Proteins in the cytosolic fraction of uninfected human fibroblasts (rows 1–276 of 6086)

Uninfected human fibroblasts were broken up and separated into nuclear, organelle and soluble cytosolic fractions. This page lists the cytosolic portion, which holds soluble enzymes and much of the cytoskeleton.

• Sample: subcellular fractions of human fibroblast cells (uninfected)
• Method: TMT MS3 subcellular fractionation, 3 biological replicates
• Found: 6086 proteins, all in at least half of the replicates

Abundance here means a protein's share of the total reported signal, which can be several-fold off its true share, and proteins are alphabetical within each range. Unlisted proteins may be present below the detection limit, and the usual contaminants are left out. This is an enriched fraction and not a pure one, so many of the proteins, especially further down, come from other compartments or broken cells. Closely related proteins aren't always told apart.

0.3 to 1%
gene,accession,protein name,usual location
ACTA2,P62736,"Actin, aortic smooth muscle",cytoplasm and cytoskeleton
ACTG1,P63261,"Actin, cytoplasmic 2",cytoplasm and cytoskeleton
ACTN1,P12814,Alpha-actinin-1,cytoplasm and cytoskeleton
AHNAK,Q09666,Neuroblast differentiation-associated protein AHNAK,nucleus
ANXA6,P08133,Annexin A6,cytoplasm and melanosome
DYNC1H1,Q14204,Cytoplasmic dynein 1 heavy chain 1,cytoplasm and cytoskeleton
EEF1A1,P68104,Elongation factor 1-alpha 1,cytoplasm and nucleus
EEF2,P13639,Elongation factor 2,cytoplasm and nucleus
ENO1,P06733,Alpha-enolase,cytoplasm and cell membrane
FLNA,P21333,Filamin-A,cytoplasm and cell cortex
FLNC,Q14315,Filamin-C,cytoplasm and membrane
GAPDH,P04406,Glyceraldehyde-3-phosphate dehydrogenase,cytoplasm and cytosol
HSP90AA1,P07900,Heat shock protein HSP 90-alpha,nucleus and cytoplasm
HSPA8,P11142,Heat shock cognate 71 kDa protein,cytoplasm and melanosome
LGALS1,P09382,Galectin-1,secreted and extracellular space
MYH9,P35579,Myosin-9,cytoplasm and cytoskeleton
PKM,P14618,Pyruvate kinase PKM,cytoplasm and nucleus
PLEC,Q15149,Plectin,cytoplasm and cytoskeleton
TUBA1A,Q71U36,Tubulin alpha-1A chain,cytoplasm and cytoskeleton
TUBB3,Q13509,Tubulin beta-3 chain,cytoplasm and cytoskeleton
TUBB4B,P68371,Tubulin beta-4B chain,cytoplasm and cytoskeleton
VCL,P18206,Vinculin,cell membrane and cell junction
VIM,P08670,Vimentin,cytoplasm and cytoskeleton

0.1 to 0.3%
gene,protein id,protein name,usual location
AARS1,P49588,"Alanine--tRNA ligase, cytoplasmic",cytoplasm and nucleus
ACLY,P53396,ATP-citrate synthase,cytoplasm and cytosol
ACTN4,O43707,Alpha-actinin-4,nucleus and cytoplasm
ANXA1,P04083,Annexin A1,nucleus and cytoplasm
ANXA2,P07355,Annexin A2,secreted and extracellular space
ANXA5,P08758,Annexin A5,
ARCN1,P48444,Coatomer subunit delta,cytoplasm and Golgi
ATIC,P31939,Bifunctional purine biosynthesis protein ATIC,cytoplasm and cytosol
CAD,P27708,Multifunctional protein CAD,cytoplasm and nucleus
CAP1,Q01518,Adenylyl cyclase-associated protein 1,cell membrane
CAPN2,P17655,Calpain-2 catalytic subunit,cytoplasm and cell membrane
CAST,P20810,Calpastatin,
CCT3,P49368,T-complex protein 1 subunit gamma,cytoplasm
CCT5,P48643,T-complex protein 1 subunit epsilon,cytoplasm and cytoskeleton
CCT8,P50990,T-complex protein 1 subunit theta,cytoplasm and cytoskeleton
CFL1,P23528,Cofilin-1,nucleus and cytoplasm
CLIC1,O00299,Chloride intracellular channel protein 1,nucleus and cytoplasm
CLIC4,Q9Y696,Chloride intracellular channel protein 4,cytoplasm and cytoskeleton
CLIP1,P30622,CAP-Gly domain-containing linker protein 1,cytoplasm and cytoskeleton
CLTC,Q00610,Clathrin heavy chain 1,cytoplasmic vesicle membrane and membrane
COPA,P53621,Coatomer subunit alpha,cytoplasm and Golgi
COPB1,P53618,Coatomer subunit beta,cytoplasm and Golgi
COPB2,P35606,Coatomer subunit beta',cytoplasm and cytosol
COPG1,Q9Y678,Coatomer subunit gamma-1,cytoplasm and Golgi
DPYSL2,Q16555,Dihydropyrimidinase-related protein 2,cytoplasm and cytosol
DPYSL3,Q14195,Dihydropyrimidinase-related protein 3,cytoplasm and cell projection
DST,Q03001,Dystonin,cytoplasm and cytoskeleton
EEF1A2,Q05639,Elongation factor 1-alpha 2,endoplasmic reticulum
EIF3A,Q14152,Eukaryotic translation initiation factor 3 subunit A,cytoplasm
EPRS1,P07814,Bifunctional glutamate/proline--tRNA ligase,cytoplasm and cytosol
FASN,P49327,Fatty acid synthase,cytoplasm and melanosome
FKBP4,Q02790,Peptidyl-prolyl cis-trans isomerase FKBP4,cytoplasm and cytosol
FLNB,O75369,Filamin-B,cytoplasm and cell cortex
FSCN1,Q16658,Fascin,cytoplasm and cytosol
G6PD,P11413,Glucose-6-phosphate 1-dehydrogenase,cytoplasm and cytosol
GARS1,P41250,Glycine--tRNA ligase,cytoplasm and cell projection
GART,P22102,Trifunctional purine biosynthetic protein adenosine-3,
GDI1,P31150,Rab GDP dissociation inhibitor alpha,cytoplasm and Golgi
GDI2,P50395,Rab GDP dissociation inhibitor beta,cytoplasm and membrane
GSN,P06396,Gelsolin,cytoplasm and cytoskeleton
GSPT1,P15170,Eukaryotic peptide chain release factor GTP-binding subunit ERF3A,
GSTO1,P78417,Glutathione S-transferase omega-1,cytoplasm and cytosol
GSTP1,P09211,Glutathione S-transferase P,cytoplasm and mitochondrion
HSP90AB1,P08238,Heat shock protein HSP 90-beta,cytoplasm and melanosome
HSPA1B,P0DMV9,Heat shock 70 kDa protein 1B,cytoplasm and cytoskeleton
HSPA4,P34932,Heat shock 70 kDa protein 4,cytoplasm
HSPA5,P11021,Endoplasmic reticulum chaperone BiP,endoplasmic reticulum and melanosome
HSPB1,P04792,Heat shock protein beta-1,cytoplasm and nucleus
HSPH1,Q92598,Heat shock protein 105 kDa,cytoplasm
IARS1,P41252,"Isoleucine--tRNA ligase, cytoplasmic",cytoplasm and cytosol
IPO5,O00410,Importin-5,cytoplasm and nucleus
IQGAP1,P46940,Ras GTPase-activating-like protein IQGAP1,cell membrane and nucleus
KIF5B,P33176,Kinesin-1 heavy chain,cytoplasm and cytoskeleton
LARS1,Q9P2J5,"Leucine--tRNA ligase, cytoplasmic",cytoplasm
LASP1,Q14847,LIM and SH3 domain protein 1,cytoplasm and cell cortex
LDHA,P00338,L-lactate dehydrogenase A chain,cytoplasm
LDHB,P07195,L-lactate dehydrogenase B chain,cytoplasm and mitochondrion
MACF1,Q9UPN3,"Microtubule-actin cross-linking factor 1, isoforms 1/2/3/4/5",cytoplasm and cytoskeleton
MAP1A,P78559,Microtubule-associated protein 1A,cytoplasm and cytoskeleton
MAP1B,P46821,Microtubule-associated protein 1B,cytoplasm and cytoskeleton
MAP4,P27816,Microtubule-associated protein 4,cytoplasm and cytoskeleton
MSN,P26038,Moesin,cell membrane and cytoplasm
MYH10,P35580,Myosin-10,cell projection and lamellipodium
MYL12B,O14950,Myosin regulatory light chain 12B,
NAA15,Q9BXJ9,"N-alpha-acetyltransferase 15, NatA auxiliary subunit",cytoplasm and nucleus
NAP1L1,P55209,Nucleosome assembly protein 1-like 1,nucleus and melanosome
NCL,P19338,Nucleolin,nucleus and nucleolus
NME2,P22392,Nucleoside diphosphate kinase B,cytoplasm and cell projection
NPEPPS,P55786,Puromycin-sensitive aminopeptidase,cytoplasm and cytosol
NQO1,P15559,NAD(P)H dehydrogenase [quinone] 1,cytoplasm and cytosol
PARK7,Q99497,Parkinson disease protein 7,cell membrane and cytoplasm
PFKP,Q01813,"ATP-dependent 6-phosphofructokinase, platelet type",cytoplasm
PFN1,P07737,Profilin-1,cytoplasm and cytoskeleton
PGAM1,P18669,Phosphoglycerate mutase 1,
PGK1,P00558,Phosphoglycerate kinase 1,cytoplasm and cytosol
PLIN3,O60664,Perilipin-3,lipid droplet and endosome membrane
PLS3,P13797,Plastin-3,cytoplasm
POTEI,P0CG38,POTE ankyrin domain family member I,
PPIA,P62937,Peptidyl-prolyl cis-trans isomerase A,cytoplasm and secreted
PRDX1,Q06830,Peroxiredoxin-1,cytoplasm and melanosome
PRDX6,P30041,Peroxiredoxin-6,cytoplasm and lysosome
PSMC3,P17980,26S proteasome regulatory subunit 6A,cytoplasm and nucleus
PSMD1,Q99460,26S proteasome non-ATPase regulatory subunit 1,
PYGB,P11216,"Glycogen phosphorylase, brain form",
RARS1,P54136,"Arginine--tRNA ligase, cytoplasmic",cytoplasm and cytosol
SPTAN1,Q13813,"Spectrin alpha chain, non-erythrocytic 1",cytoplasm and cytoskeleton
SPTBN1,Q01082,"Spectrin beta chain, non-erythrocytic 1",cytoplasm and cytoskeleton
STIP1,P31948,Stress-induced-phosphoprotein 1,cytoplasm and nucleus
TAGLN,Q01995,Transgelin,cytoplasm
TAGLN2,P37802,Transgelin-2,
TALDO1,P37837,Transaldolase,nucleus and cytoplasm
TKT,P29401,Transketolase,
TLN1,Q9Y490,Talin-1,cell projection and ruffle membrane
TPI1,P60174,Triosephosphate isomerase,cytoplasm
TPM3,P06753,Tropomyosin alpha-3 chain,cytoplasm and cytoskeleton
TPM4,P67936,Tropomyosin alpha-4 chain,cytoplasm and cytoskeleton
TUBB6,Q9BUF5,Tubulin beta-6 chain,cytoplasm and cytoskeleton
TXN,P10599,Thioredoxin,nucleus and cytoplasm
UBA1,P22314,Ubiquitin-like modifier-activating enzyme 1,cytoplasm and mitochondrion
UBA6,A0AVT1,Ubiquitin-like modifier-activating enzyme 6,
UBR4,Q5T4S7,E3 ubiquitin-protein ligase UBR4,cytoplasm and cytoskeleton
UCHL1,P09936,Ubiquitin carboxyl-terminal hydrolase isozyme L1,cytoplasm and endoplasmic reticulum
UGDH,O60701,UDP-glucose 6-dehydrogenase,
USP9X,Q93008,Ubiquitin carboxyl-terminal hydrolase 9X,cytoplasm and cytosol
VCP,P55072,Transitional endoplasmic reticulum ATPase,cytoplasm and cytosol
WDR1,O75083,WD repeat-containing protein 1,cytoplasm and cytoskeleton
YWHAE,P62258,14-3-3 protein epsilon,nucleus and cytoplasm
YWHAZ,P63104,14-3-3 protein zeta/delta,cytoplasm and melanosome

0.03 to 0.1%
gene,accession,name,usual location
ACO1,P21399,Cytoplasmic aconitate hydratase,cytoplasm and cytosol
ACOT7,O00154,Cytosolic acyl coenzyme A thioester hydrolase,cytoplasm and cytosol
ADH5,P11766,Alcohol dehydrogenase class-3,cytoplasm
AHCY,P23526,Adenosylhomocysteinase,cytoplasm and melanosome
AKR1A1,P14550,Aldo-keto reductase family 1 member A1,cytoplasm and cytosol
AKR1B1,P15121,Aldo-keto reductase family 1 member B1,cytoplasm
ALDOA,P04075,Fructose-bisphosphate aldolase A,cytoplasm and myofibril
AP3B1,O00203,AP-3 complex subunit beta-1,cytoplasmic vesicle and clathrin-coated vesicle membrane
AP3D1,O14617,AP-3 complex subunit delta-1,cytoplasm and Golgi
ARHGDIA,P52565,Rho GDP-dissociation inhibitor 1,cytoplasm
CALD1,Q05682,Caldesmon,cytoplasm and cytoskeleton
CALR,P27797,Calreticulin,endoplasmic reticulum and cytoplasm
CAND1,Q86VP6,Cullin-associated NEDD8-dissociated protein 1,cytoplasm and nucleus
CAPN1,P07384,Calpain-1 catalytic subunit,cytoplasm and cell membrane
CARS1,P49589,"Cysteine--tRNA ligase, cytoplasmic",cytoplasm
CBR1,P16152,Carbonyl reductase [NADPH] 1,cytoplasm
CBR3,O75828,Carbonyl reductase [NADPH] 3,cytoplasm
CCT2,P78371,T-complex protein 1 subunit beta,cytoplasm
CCT4,P50991,T-complex protein 1 subunit delta,cytoplasm and melanosome
CCT6A,P40227,T-complex protein 1 subunit zeta,cytoplasm
CCT7,Q99832,T-complex protein 1 subunit eta,cytoplasm
CDC37,Q16543,Hsp90 co-chaperone Cdc37,cytoplasm
CNDP2,Q96KP4,Cytosolic non-specific dipeptidase,cytoplasm
CNN2,Q99439,Calponin-2,
CNN3,Q15417,Calponin-3,
COL6A3,P12111,Collagen alpha-3(VI) chain,secreted and extracellular space
CRYBG1,Q9Y4K1,Beta/gamma crystallin domain-containing protein 1,
CSDE1,O75534,Cold shock domain-containing protein E1,cytoplasm and stress granule
CSE1L,P55060,Exportin-2,cytoplasm and nucleus
CTPS1,P17812,CTP synthase 1,cytoplasm and cytosol
DARS1,P14868,"Aspartate--tRNA ligase, cytoplasmic",cytoplasm and cytosol
DCTN1,Q14203,Dynactin subunit 1,cytoplasm and cytoskeleton
DDX3X,O00571,ATP-dependent RNA helicase DDX3X,cell membrane and nucleus
DIAPH1,O60610,Protein diaphanous homolog 1,cell membrane and cell projection
DSTN,P60981,Destrin,
ECPAS,Q5VYK3,Proteasome adapter and scaffold protein ECM29,endoplasmic reticulum and endosome
EEA1,Q15075,Early endosome antigen 1,cytoplasm and early endosome membrane
EEF1G,P26641,Elongation factor 1-gamma,
EIF4B,P23588,Eukaryotic translation initiation factor 4B,
EIF4G1,Q04637,Eukaryotic translation initiation factor 4 gamma 1,cytoplasm and nucleus
EIF5A,P63241,Eukaryotic translation initiation factor 5A-1,cytoplasm and nucleus
EIF5B,O60841,Eukaryotic translation initiation factor 5B,cytoplasm
ESD,P10768,S-formylglutathione hydrolase,cytoplasm and cytoplasmic vesicle
EZR,P15311,Ezrin,apical cell membrane and cell projection
FAM114A1,Q8IWE2,Protein NOXP20,cytoplasm
FH,P07954,"Fumarate hydratase, mitochondrial",mitochondrion and cytoplasm
FHL1,Q13642,Four and a half LIM domains protein 1,cytoplasm and nucleus
FHL2,Q14192,Four and a half LIM domains protein 2,cytoplasm and nucleus
FLII,Q13045,Protein flightless-1 homolog,nucleus and cytoplasm
GBE1,Q04446,"1,4-alpha-glucan-branching enzyme",
GBF1,Q92538,Golgi-specific brefeldin A-resistance guanine nucleotide exchange factor 1,Golgi and endoplasmic reticulum
GFPT1,Q06210,Glutamine--fructose-6-phosphate aminotransferase [isomerizing] 1,
GLOD4,Q9HC38,Glyoxalase domain-containing protein 4,mitochondrion
GMPS,P49915,GMP synthase [glutamine-hydrolyzing],cytoplasm and cytosol
GOLGA3,Q08378,Golgin subfamily A member 3,cytoplasm and Golgi
GPI,P06744,Glucose-6-phosphate isomerase,cytoplasm and secreted
HARS1,P12081,"Histidine--tRNA ligase, cytoplasmic",cytoplasm
HECTD1,Q9ULT8,E3 ubiquitin-protein ligase HECTD1,
HERC4,Q5GLZ8,Probable E3 ubiquitin-protein ligase HERC4,cytoplasm and cytosol
HMGB1,P09429,High mobility group protein B1,nucleus and chromosome
HSP90B1,P14625,Endoplasmin,endoplasmic reticulum and sarcoplasmic reticulum lumen
HUWE1,Q7Z6Z7,E3 ubiquitin-protein ligase HUWE1,cytoplasm and nucleus
IDE,P14735,Insulin-degrading enzyme,cytoplasm and cytosol
IDH1,O75874,Isocitrate dehydrogenase [NADP] cytoplasmic,cytoplasm and cytosol
IMPDH2,P12268,Inosine-5'-monophosphate dehydrogenase 2,cytoplasm and nucleus
IQGAP3,Q86VI3,Ras GTPase-activating-like protein IQGAP3,
KARS1,Q15046,Lysine--tRNA ligase,cytoplasm and cytosol
KLC1,Q07866,Kinesin light chain 1,cell projection and growth cone
KPNB1,Q14974,Importin subunit beta-1,cytoplasm and nucleus
LAP3,P28838,Cytosol aminopeptidase,cytoplasm
LRRFIP1,Q32MZ4,Leucine-rich repeat flightless-interacting protein 1,nucleus and cytoplasm
LTA4H,P09960,Leukotriene A-4 hydrolase,cytoplasm
MARS1,P56192,"Methionine--tRNA ligase, cytoplasmic",cytoplasm and cytosol
MTHFD1,P11586,"C-1-tetrahydrofolate synthase, cytoplasmic",cytoplasm
MVP,Q14764,Major vault protein,cytoplasm and nucleus
MYH11,P35749,Myosin-11,melanosome
MYL6,P60660,Myosin light polypeptide 6,
NAMPT,P43490,Nicotinamide phosphoribosyltransferase,nucleus and cytoplasm
NARS1,O43776,"Asparagine--tRNA ligase, cytoplasmic",cytoplasm
NASP,P49321,Nuclear autoantigenic sperm protein,cytoplasm and nucleus
NES,P48681,Nestin,
NIBAN2,Q96TA1,Protein Niban 2,cytoplasm and cytosol
NRDC,O43847,Nardilysin,mitochondrion and cell projection
NUDC,Q9Y266,Nuclear migration protein nudC,cytoplasm and cytoskeleton
OLA1,Q9NTK5,Obg-like ATPase 1,cytoplasm and nucleus
PAICS,P22234,Bifunctional phosphoribosylaminoimidazole carboxylase/phosphoribosylaminoimidazole succinocarboxamide synthetase,
PCNA,P12004,Proliferating cell nuclear antigen,nucleus
PDCD6IP,Q8WUM4,Programmed cell death 6-interacting protein,cytoplasm and cytosol
PDLIM1,O00151,PDZ and LIM domain protein 1,cytoplasm and cytoskeleton
PFAS,O15067,Phosphoribosylformylglycinamidine synthase,cytoplasm
PGD,P52209,"6-phosphogluconate dehydrogenase, decarboxylating",cytoplasm
PGM1,P36871,Phosphoglucomutase-1,cytoplasm
PGM3,O95394,Phosphoacetylglucosamine mutase,
PHGDH,O43175,D-3-phosphoglycerate dehydrogenase,
PPA1,Q15181,Inorganic pyrophosphatase,cytoplasm
PPP1R12A,O14974,Protein phosphatase 1 regulatory subunit 12A,cytoplasm and cytoskeleton
PPP2R1A,P30153,Serine/threonine-protein phosphatase 2A 65 kDa regulatory subunit A alpha isoform,cytoplasm and nucleus
PREP,P48147,Prolyl endopeptidase,cytoplasm
PSMA1,P25786,Proteasome subunit alpha type-1,cytoplasm and nucleus
PSMC1,P62191,26S proteasome regulatory subunit 4,cytoplasm and nucleus
PSMC2,P35998,26S proteasome regulatory subunit 7,cytoplasm
PSMC5,P62195,26S proteasome regulatory subunit 8,cytoplasm and nucleus
PSMD2,Q13200,26S proteasome non-ATPase regulatory subunit 2,
QARS1,P47897,Glutamine--tRNA ligase,cytoplasm and cytosol
RAN,P62826,GTP-binding nuclear protein Ran,nucleus and cytoplasm
RANGAP1,P46060,Ran GTPase-activating protein 1,cytoplasm and nucleus
RNPEP,Q9H4A4,Aminopeptidase B,secreted
ROCK2,O75116,Rho-associated protein kinase 2,cytoplasm and cell membrane
RPS27A,P62979,Ubiquitin-ribosomal protein eS31 fusion protein,cytoplasm and nucleus
S100A6,P06703,Protein S100-A6,nucleus and cytoplasm
SAE1,Q9UBE0,SUMO-activating enzyme subunit 1,nucleus
SCIN,Q9Y6U3,Scinderin,cytoplasm and cytoskeleton
SCRN1,Q12765,Secernin-1,cytoplasm
SEC31A,O94979,Protein transport protein Sec31A,cytoplasm and cytoplasmic vesicle
SERPINB6,P35237,Serpin B6,cytoplasm
SLK,Q9H2G2,STE20-like serine/threonine-protein kinase,cytoplasm
SPAG9,O60271,C-Jun-amino-terminal kinase-interacting protein 4,cytoplasm and perinuclear region
SSB,P05455,Lupus La protein,nucleus
ST13,P50502,Hsc70-interacting protein,cytoplasm
STAT1,P42224,Signal transducer and activator of transcription 1-alpha/beta,cytoplasm and nucleus
STMN1,P16949,Stathmin,cytoplasm and cytoskeleton
TARS1,P26639,"Threonine--tRNA ligase 1, cytoplasmic",cytoplasm
TCP1,P17987,T-complex protein 1 subunit alpha,cytoplasm and cytosol
TGM2,P21980,Protein-glutamine gamma-glutamyltransferase 2,cytoplasm and cytosol
TNPO1,Q92973,Transportin-1,cytoplasm and nucleus
TPP2,P29144,Tripeptidyl-peptidase 2,cytoplasm and nucleus
TPT1,P13693,Translationally-controlled tumor protein,cytoplasm
TRIO,O75962,Triple functional domain protein,cytoplasm and cell projection
TUBA1C,Q9BQE3,Tubulin alpha-1C chain,cytoplasm and cytoskeleton
TUBB,P07437,Tubulin beta chain,cytoplasm and cytoskeleton
TUBB1,Q9H4B7,Tubulin beta-1 chain,cytoplasm and cytoskeleton
TXNRD1,Q16881,"Thioredoxin reductase 1, cytoplasmic",cytoplasm and nucleus
UAP1,Q16222,UDP-N-acetylhexosamine pyrophosphorylase,cytoplasm and cytosol
UBA2,Q9UBT2,SUMO-activating enzyme subunit 2,cytoplasm and nucleus
UGP2,Q16851,UTP--glucose-1-phosphate uridylyltransferase,cytoplasm
USP14,P54578,Ubiquitin carboxyl-terminal hydrolase 14,cytoplasm and cell membrane
USP47,Q96K76,Ubiquitin carboxyl-terminal hydrolase 47,cytoplasm
USP5,P45974,Ubiquitin carboxyl-terminal hydrolase 5,cytoplasm and stress granule
WARS1,P23381,"Tryptophan--tRNA ligase, cytoplasmic",cytoplasm
XPNPEP1,Q9NQW7,Xaa-Pro aminopeptidase 1,cytoplasm and cytosol
XPO1,O14980,Exportin-1,cytoplasm and nucleus
YARS1,P54577,"Tyrosine--tRNA ligase, cytoplasmic",cytoplasm and nucleus
YWHAG,P61981,14-3-3 protein gamma,cytoplasm and cytosol
YWHAQ,P27348,14-3-3 protein theta,cytoplasm
ZYX,Q15942,Zyxin,cytoplasm and cytoskeleton

Glycolytic enzymes (pyruvate kinase, enolase, GAPDH, phosphoglycerate kinase, triosephosphate isomerase, lactate dehydrogenase A) rank high, as do tubulins, actins, HSP90 and HSC70, as expected for soluble cytoplasm. Smooth-muscle actin and transgelin are common in cultured fibroblasts, many of which take on myofibroblast features.